## Caenorhabditis elegans Uncharacterized protein (B0379.1) [Q9XU45]

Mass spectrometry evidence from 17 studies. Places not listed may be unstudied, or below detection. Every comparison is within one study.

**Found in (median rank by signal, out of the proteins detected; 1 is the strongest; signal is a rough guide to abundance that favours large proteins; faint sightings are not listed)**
whole body: #1400 of 5100 (4 studies, 1200 to 2400)
whole organism: #1400 of 3800 (7 studies, 360 to 3400)
whole animal: #2100 of 5000 (3 studies, 1400 to 2400)
adult worm: #1400 of 2100 (1 study)
young adult: #2300 of 5200 (2 studies, 1500 to 3100)

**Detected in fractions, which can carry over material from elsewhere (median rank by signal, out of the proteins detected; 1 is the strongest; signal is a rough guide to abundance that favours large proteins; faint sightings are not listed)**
whole animal, insoluble fraction: #940 of 3900 (1 study)

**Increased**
adult day 12 vs adult day 2, both control RNAi [whole adult Caenorhabditis elegans worms fed E. coli HT115]: 1.6x (n=5)